**Proteome of cultured muscle stem cells from young mice given a control GFP adenovirus [1-280 of 3085]**

Muscle stem cells (satellite cells) were isolated from the skeletal muscle of young adult mice and kept in culture for 72 hours after infection with a control adenovirus that expresses GFP. Once removed from their niche, satellite cells leave quiescence, proliferate as myoblasts and begin to differentiate towards muscle fibres. This culture serves as the young reference for studying how stem cells change with age and with restored expression of CPEB4, an RNA-binding protein that controls translation by regulating poly(A) tail length.

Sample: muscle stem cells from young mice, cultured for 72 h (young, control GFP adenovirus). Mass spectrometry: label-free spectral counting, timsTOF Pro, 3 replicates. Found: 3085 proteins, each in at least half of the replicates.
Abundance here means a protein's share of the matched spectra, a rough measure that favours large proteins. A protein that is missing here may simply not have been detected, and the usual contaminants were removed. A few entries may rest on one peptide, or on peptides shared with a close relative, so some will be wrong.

| gene | name | abundance (%) |
| --- | --- | --- |
| Ttn | Titin | 2.2 |
| Myh3 | Myosin-3 | 1 |
| Macf1 | Microtubule-actin cross-linking factor 1, isoforms 1/2/3/4 | 0.94 |
| Myh9 | Myosin-9 | 0.93 |
| Flnc | Filamin-C | 0.9 |
| Plec | Plectin | 0.7 |
| Vim | Vimentin | 0.59 |
| Actb | Actin, cytoplasmic 1 | 0.58 |
| Nes | Nestin | 0.57 |
| Eno1 | Alpha-enolase | 0.51 |
| Dync1h1 | Cytoplasmic dynein 1 heavy chain 1 | 0.51 |
| Myh1 | Myosin-1 | 0.5 |
| Vcp | Transitional endoplasmic reticulum ATPase | 0.5 |
| Eef1a1 | Elongation factor 1-alpha 1 | 0.48 |
| Sptan1 | Spectrin alpha chain, non-erythrocytic 1 | 0.47 |
| Atp5f1b | ATP synthase F(1) complex catalytic subunit beta, mitochondrial | 0.47 |
| Tln1 | Talin-1 | 0.46 |
| Eef2 | Elongation factor 2 | 0.45 |
| Gapdh | Glyceraldehyde-3-phosphate dehydrogenase | 0.44 |
| Des | Desmin | 0.44 |
| Acta2 | Actin, aortic smooth muscle | 0.4 |
| Flna | Filamin-A | 0.39 |
| Hsp90ab1 | Heat shock protein HSP 90-beta | 0.39 |
| Sptbn1 | Spectrin beta chain, non-erythrocytic 1 | 0.37 |
| Actn1 | Alpha-actinin-1 | 0.36 |
| Map1b | Microtubule-associated protein 1B | 0.35 |
| Hspa8 | Heat shock cognate 71 kDa protein | 0.33 |
| Hsp90b1 | Endoplasmin | 0.33 |
| Hspa5 | Endoplasmic reticulum chaperone BiP | 0.33 |
| Pkm | Pyruvate kinase PKM | 0.32 |
| Aldoa | Fructose-bisphosphate aldolase A | 0.31 |
| Hspd1 | 60 kDa heat shock protein, mitochondrial | 0.3 |
| Msn | Moesin | 0.28 |
| Actn3 | Alpha-actinin-3 | 0.28 |
| Vcl | Vinculin | 0.27 |
| Lmna | Prelamin-A/C | 0.26 |
| Fasn | Fatty acid synthase | 0.26 |
| Cltc | Clathrin heavy chain 1 | 0.24 |
| Actn4 | Alpha-actinin-4 | 0.23 |
| Tubb5 | Tubulin beta-5 chain | 0.23 |
| Hsp90aa1 | Heat shock protein HSP 90-alpha | 0.23 |
| Cct5 | T-complex protein 1 subunit epsilon | 0.23 |
| Hyou1 | Hypoxia up-regulated protein 1 | 0.23 |
| Ywhae | 14-3-3 protein epsilon | 0.22 |
| Uba1 | Ubiquitin-like modifier-activating enzyme 1 | 0.22 |
| Nrap | Nebulin-related-anchoring protein | 0.22 |
| Serpinh1 | Serpin H1 | 0.22 |
| Cct2 | T-complex protein 1 subunit beta | 0.22 |
| Atp5f1a | ATP synthase F(1) complex subunit alpha, mitochondrial | 0.21 |
| Ckb | Creatine kinase B-type | 0.21 |
| Hsph1 | Heat shock protein 105 kDa | 0.21 |
| Pgk1 | Phosphoglycerate kinase 1 | 0.21 |
| Mybbp1a | Myb-binding protein 1A | 0.21 |
| Pdia3 | Protein disulfide-isomerase A3 | 0.2 |
| Anxa6 | Annexin A6 | 0.2 |
| P4hb | Protein disulfide-isomerase | 0.2 |
| Bin1 | Myc box-dependent-interacting protein 1 | 0.2 |
| Gcn1 | Stalled ribosome sensor GCN1 | 0.19 |
| Tcp1 | T-complex protein 1 subunit alpha | 0.19 |
| Anxa2 | Annexin A2 | 0.19 |
| Rtn4 | Reticulon-4 | 0.19 |
| Hnrnpa2b1 | Heterogeneous nuclear ribonucleoproteins A2/B1 | 0.18 |
| Lrpprc | Leucine-rich PPR motif-containing protein, mitochondrial | 0.18 |
| Gpi | Glucose-6-phosphate isomerase | 0.18 |
| Ktn1 | Kinectin | 0.18 |
| Aco2 | Aconitate hydratase, mitochondrial | 0.18 |
| Xirp1 | Xin actin-binding repeat-containing protein 1 | 0.18 |
| Eif4a1 | Eukaryotic initiation factor 4A-I | 0.18 |
| Stip1 | Stress-induced-phosphoprotein 1 | 0.18 |
| Eif3a | Eukaryotic translation initiation factor 3 subunit A | 0.17 |
| Ipo5 | Importin-5 | 0.17 |
| Myh8 | Myosin-8 | 0.17 |
| Hnrnpm | Heterogeneous nuclear ribonucleoprotein M | 0.17 |
| Cct3 | T-complex protein 1 subunit gamma | 0.17 |
| Tuba1b | Tubulin alpha-1B chain | 0.17 |
| Ldha | L-lactate dehydrogenase A chain | 0.17 |
| Prpf8 | Pre-mRNA-processing-splicing factor 8 | 0.17 |
| Gsn | Gelsolin | 0.16 |
| Tpm1 | Tropomyosin alpha-1 chain | 0.16 |
| C3 | Complement C3 | 0.16 |
| Iqgap1 | Ras GTPase-activating-like protein IQGAP1 | 0.16 |
| Pdia4 | Protein disulfide-isomerase A4 | 0.16 |
| Hnrnpl | Heterogeneous nuclear ribonucleoprotein L | 0.16 |
| Ddx21 | Nucleolar RNA helicase 2 | 0.16 |
| Myof | Myoferlin | 0.16 |
| Eprs1 | Bifunctional glutamate/proline--tRNA ligase | 0.16 |
| Hspa9 | Stress-70 protein, mitochondrial | 0.16 |
| Nme2 | Nucleoside diphosphate kinase B | 0.15 |
| Hspa4 | Heat shock 70 kDa protein 4 | 0.15 |
| Vars1 | Valine--tRNA ligase | 0.15 |
| Gdi2 | Rab GDP dissociation inhibitor beta | 0.15 |
| Eno3 | Beta-enolase | 0.15 |
| Srl | Sarcalumenin | 0.15 |
| Hnrnpk | Heterogeneous nuclear ribonucleoprotein K | 0.15 |
| Cct6a | T-complex protein 1 subunit zeta | 0.15 |
| Kif5b | Kinesin-1 heavy chain | 0.15 |
| H2ac4/H2ac6/H2ac7/… | Histone H2A type 1-B | 0.15 |
| Snrnp200 | U5 small nuclear ribonucleoprotein 200 kDa helicase | 0.15 |
| Psmc3 | 26S proteasome regulatory subunit 6A | 0.15 |
| Dst | Dystonin | 0.15 |
| Rps15 | Small ribosomal subunit protein uS19 | 0.15 |
| Psmd2 | 26S proteasome non-ATPase regulatory subunit 2 | 0.14 |
| G3bp1 | Ras GTPase-activating protein-binding protein 1 | 0.14 |
| Fn1 | Fibronectin | 0.14 |
| Canx | Calnexin | 0.14 |
| Sfpq | Splicing factor, proline- and glutamine-rich | 0.14 |
| Aars1 | Alanine--tRNA ligase, cytoplasmic | 0.14 |
| Naca | Nascent polypeptide-associated complex subunit alpha, muscle-specific form | 0.14 |
| Rpl5 | Large ribosomal subunit protein uL18 | 0.14 |
| Cnn3 | Calponin-3 | 0.14 |
| Ctnna1 | Catenin alpha-1 | 0.14 |
| Calr | Calreticulin | 0.14 |
| Npm1 | Nucleophosmin | 0.14 |
| Ywhaz | 14-3-3 protein zeta/delta | 0.14 |
| Hdlbp | Vigilin | 0.13 |
| Hnrnpa1 | Heterogeneous nuclear ribonucleoprotein A1 | 0.13 |
| Mvp | Major vault protein | 0.13 |
| Kpnb1 | Importin subunit beta-1 | 0.13 |
| Atic | Bifunctional purine biosynthesis protein ATIC | 0.13 |
| Hadha | Trifunctional enzyme subunit alpha, mitochondrial | 0.13 |
| Cct8 | T-complex protein 1 subunit theta | 0.13 |
| Iars1 | Isoleucine--tRNA ligase, cytoplasmic | 0.13 |
| Calu | Calumenin | 0.13 |
| Cct4 | T-complex protein 1 subunit delta | 0.13 |
| Pabpc1 | Polyadenylate-binding protein 1 | 0.13 |
| Cryab | Alpha-crystallin B chain | 0.13 |
| Myl6 | Myosin light polypeptide 6 | 0.12 |
| Myl11 | Myosin regulatory light chain 11 | 0.12 |
| Eif3e | Eukaryotic translation initiation factor 3 subunit E | 0.12 |
| Ass1 | Argininosuccinate synthase | 0.12 |
| Eif4g1 | Eukaryotic translation initiation factor 4 gamma 1 | 0.12 |
| Cct7 | T-complex protein 1 subunit eta | 0.12 |
| Serbp1 | SERPINE1 mRNA-binding protein 1 | 0.12 |
| Myl4 | Myosin light chain 4 | 0.12 |
| Tubb2a | Tubulin beta-2A chain | 0.12 |
| Lars1 | Leucine--tRNA ligase, cytoplasmic | 0.12 |
| Myl1 | Myosin light chain 1/3, skeletal muscle isoform | 0.11 |
| Pgam1 | Phosphoglycerate mutase 1 | 0.11 |
| Syncrip | Heterogeneous nuclear ribonucleoprotein Q | 0.11 |
| Ubr4 | E3 ubiquitin-protein ligase UBR4 | 0.11 |
| Ppp2r1a | Serine/threonine-protein phosphatase 2A 65 kDa regulatory subunit A alpha isoform | 0.11 |
| Ogdh | 2-oxoglutarate dehydrogenase complex component E1 | 0.11 |
| Myh10 | Myosin-10 | 0.11 |
| Rps7 | Small ribosomal subunit protein eS7 | 0.11 |
| Qars1 | Glutamine--tRNA ligase | 0.11 |
| Tpi1 | Triosephosphate isomerase | 0.11 |
| Ncam1 | Neural cell adhesion molecule 1 | 0.11 |
| Xirp2 | Xin actin-binding repeat-containing protein 2 | 0.11 |
| Mdh2 | Malate dehydrogenase, mitochondrial | 0.11 |
| Rpl17 | Large ribosomal subunit protein uL22 | 0.11 |
| Psmc4 | 26S proteasome regulatory subunit 6B | 0.11 |
| Tubb6 | Tubulin beta-6 chain | 0.11 |
| Unc45b | Protein unc-45 homolog B | 0.11 |
| Matr3 | Matrin-3 | 0.11 |
| Psmd1 | 26S proteasome non-ATPase regulatory subunit 1 | 0.11 |
| Prep | Prolyl endopeptidase | 0.11 |
| Fh | Fumarate hydratase, mitochondrial | 0.11 |
| Nme1 | Nucleoside diphosphate kinase A | 0.11 |
| Eef1g | Elongation factor 1-gamma | 0.1 |
| Lgals1 | Galectin-1 | 0.1 |
| Ppia | Peptidyl-prolyl cis-trans isomerase A | 0.1 |
| Lmnb1 | Lamin-B1 | 0.1 |
| Prdx6 | Peroxiredoxin-6 | 0.1 |
| Map4 | Microtubule-associated protein 4 | 0.1 |
| Atp1a1 | Sodium/potassium-transporting ATPase subunit alpha-1 | 0.1 |
| Rplp0 | Large ribosomal subunit protein uL10 | 0.1 |
| Ddx5 | Probable ATP-dependent RNA helicase DDX5 | 0.1 |
| Tpr | Nucleoprotein TPR | 0.1 |
| Pdlim3 | PDZ and LIM domain protein 3 | 0.1 |
| Cfl1 | Cofilin-1 | 0.1 |
| Rpl3 | Large ribosomal subunit protein uL3 | 0.1 |
| Ywhag | 14-3-3 protein gamma | 0.1 |
| Snd1 | Staphylococcal nuclease domain-containing protein 1 | 0.1 |
| Dhx9 | ATP-dependent RNA helicase A | 0.1 |
| Capn2 | Calpain-2 catalytic subunit | 0.1 |
| Psmd11 | 26S proteasome non-ATPase regulatory subunit 11 | 0.099 |
| Gstp1 | Glutathione S-transferase P 1 | 0.098 |
| Esyt1 | Extended synaptotagmin-1 | 0.098 |
| Chd4 | Chromodomain-helicase-DNA-binding protein 4 | 0.098 |
| Eif3l | Eukaryotic translation initiation factor 3 subunit L | 0.096 |
| Psmc6 | 26S proteasome regulatory subunit 10B | 0.096 |
| Flnb | Filamin-B | 0.095 |
| Tufm | Elongation factor Tu, mitochondrial | 0.095 |
| Hnrnpa3 | Heterogeneous nuclear ribonucleoprotein A3 | 0.095 |
| Rpl6 | Large ribosomal subunit protein eL6 | 0.094 |
| Pfn1 | Profilin-1 | 0.094 |
| Dnm1l | Dynamin-1-like protein | 0.093 |
| Ybx1 | Y-box-binding protein 1 | 0.093 |
| Acly | ATP-citrate synthase | 0.093 |
| Ctps1 | CTP synthase 1 | 0.093 |
| Eif3c | Eukaryotic translation initiation factor 3 subunit C | 0.093 |
| Hspa1b/Hspa1a | Heat shock 70 kDa protein 1B | 0.093 |
| Uso1 | General vesicular transport factor p115 | 0.093 |
| Akr1b1 | Aldo-keto reductase family 1 member B1 | 0.092 |
| Wdr1 | WD repeat-containing protein 1 | 0.092 |
| Sf3b1 | Splicing factor 3B subunit 1 | 0.092 |
| Nucb1 | Nucleobindin-1 | 0.092 |
| Uqcrc2 | Cytochrome b-c1 complex subunit 2, mitochondrial | 0.091 |
| Myl12b | Myosin regulatory light chain 12B | 0.091 |
| Ddb1 | DNA damage-binding protein 1 | 0.09 |
| Rrbp1 | Ribosome-binding protein 1 | 0.09 |
| Glrx3 | Glutaredoxin-3 | 0.09 |
| Rpn1 | Dolichyl-diphosphooligosaccharide--protein glycosyltransferase subunit 1 | 0.09 |
| Gmps | GMP synthase [glutamine-hydrolyzing] | 0.09 |
| Synpo2 | Synaptopodin-2 | 0.09 |
| Pdhb | Pyruvate dehydrogenase E1 component subunit beta, mitochondrial | 0.09 |
| Copg1 | Coatomer subunit gamma-1 | 0.089 |
| Septin9 | Septin-9 | 0.089 |
| Lap3 | Cytosol aminopeptidase | 0.089 |
| Nap1l4 | Nucleosome assembly protein 1-like 4 | 0.089 |
| Gatm | Glycine amidinotransferase, mitochondrial | 0.088 |
| Xpo1 | Exportin-1 | 0.088 |
| Pdia6 | Protein disulfide-isomerase A6 | 0.088 |
| Copa | Coatomer subunit alpha | 0.088 |
| Dars1 | Aspartate--tRNA ligase, cytoplasmic | 0.087 |
| Eif3b | Eukaryotic translation initiation factor 3 subunit B | 0.087 |
| Cand1 | Cullin-associated NEDD8-dissociated protein 1 | 0.087 |
| Hspb1 | Heat shock protein beta-1 | 0.087 |
| Psmc1 | 26S proteasome regulatory subunit 4 | 0.087 |
| Mcm7 | DNA replication licensing factor MCM7 | 0.087 |
| Bag3 | BAG family molecular chaperone regulator 3 | 0.086 |
| Hnrnpu | Heterogeneous nuclear ribonucleoprotein U | 0.086 |
| Hmgb1 | High mobility group protein B1 | 0.086 |
| H2bc7/H2bc14/H2bc3/… | Histone H2B type 1-F/J/L | 0.086 |
| Ncl | Nucleolin | 0.086 |
| Fkbp4 | Peptidyl-prolyl cis-trans isomerase FKBP4 | 0.086 |
| Hnrnpf | Heterogeneous nuclear ribonucleoprotein F | 0.086 |
| Caprin1 | Caprin-1 | 0.086 |
| H4c1 | Histone H4 | 0.086 |
| Oat | Ornithine aminotransferase, mitochondrial | 0.085 |
| Tnnt2 | Troponin T, cardiac muscle | 0.085 |
| Immt | MICOS complex subunit Mic60 | 0.085 |
| Lmnb2 | Lamin-B2 | 0.085 |
| Arf1 | ADP-ribosylation factor 1 | 0.084 |
| Nudc | Nuclear migration protein nudC | 0.084 |
| Vapa | Vesicle-associated membrane protein-associated protein A | 0.084 |
| Nsun2 | RNA cytosine C(5)-methyltransferase NSUN2 | 0.084 |
| Rps3 | Small ribosomal subunit protein uS3 | 0.084 |
| Pdcd6ip | Programmed cell death 6-interacting protein | 0.084 |
| Tpm2 | Tropomyosin beta chain | 0.084 |
| Numa1 | Nuclear mitotic apparatus protein 1 | 0.083 |
| Uggt1 | UDP-glucose:glycoprotein glucosyltransferase 1 | 0.083 |
| Copb1 | Coatomer subunit beta | 0.083 |
| Etfa | Electron transfer flavoprotein subunit alpha, mitochondrial | 0.083 |
| Itga7 | Integrin alpha-7 | 0.083 |
| P4ha1 | Prolyl 4-hydroxylase subunit alpha-1 | 0.082 |
| Rps4x | Small ribosomal subunit protein eS4 | 0.081 |
| Idh2 | Isocitrate dehydrogenase [NADP], mitochondrial | 0.081 |
| Acadl | Long-chain specific acyl-CoA dehydrogenase, mitochondrial | 0.081 |
| Ptbp1 | Polypyrimidine tract-binding protein 1 | 0.081 |
| Nop58 | Nucleolar protein 58 | 0.08 |
| Eef1d | Elongation factor 1-delta | 0.08 |
| Trim28 | Transcription intermediary factor 1-beta | 0.08 |
| Impdh2 | Inosine-5'-monophosphate dehydrogenase 2 | 0.08 |
| Synpo2l | Synaptopodin 2-like protein | 0.08 |
| Rps3a | Small ribosomal subunit protein eS1 | 0.08 |
| Usp5 | Ubiquitin carboxyl-terminal hydrolase 5 | 0.079 |
| Anxa1 | Annexin A1 | 0.079 |
| Crip2 | Cysteine-rich protein 2 | 0.079 |
| Gstm1 | Glutathione S-transferase Mu 1 | 0.079 |
| Ddx1 | ATP-dependent RNA helicase DDX1 | 0.078 |
| Tagln2 | Transgelin-2 | 0.078 |
| Cdc42 | Cell division control protein 42 homolog | 0.077 |
| Klhl41 | Kelch-like protein 41 | 0.077 |
| Cfl2 | Cofilin-2 | 0.077 |
| Pa2g4 | Proliferation-associated protein 2G4 | 0.077 |
| Sars1 | Serine--tRNA ligase, cytoplasmic | 0.077 |
| Rps2 | Small ribosomal subunit protein uS5 | 0.077 |
| Arl6ip5 | PRA1 family protein 3 | 0.076 |
| Arhgef2 | Rho guanine nucleotide exchange factor 2 | 0.076 |
| Mcm4 | DNA replication licensing factor MCM4 | 0.076 |
| Rdx | Radixin | 0.076 |
| Mybph | Myosin-binding protein H | 0.076 |
| Dpysl2 | Dihydropyrimidinase-related protein 2 | 0.076 |
| Hadhb | Trifunctional enzyme subunit beta, mitochondrial | 0.075 |
| Ganab | Neutral alpha-glucosidase AB | 0.075 |
| Cand2 | Cullin-associated NEDD8-dissociated protein 2 | 0.074 |
| Rpsa | Small ribosomal subunit protein uS2 | 0.074 |
| Mthfd1l | Monofunctional C1-tetrahydrofolate synthase, mitochondrial | 0.074 |
| Esd | S-formylglutathione hydrolase | 0.074 |

Alongside common cytoskeletal, glycolytic and chaperone proteins, the top of the list carries muscle-lineage markers such as desmin, nestin and embryonic myosin (Myh3), as expected for myoblasts beginning to differentiate. Values are each protein's share of all spectra, not absolute amounts, and spectral counting favours very large proteins, so titin, plectin and Macf1 rank higher than their molar abundance would warrant.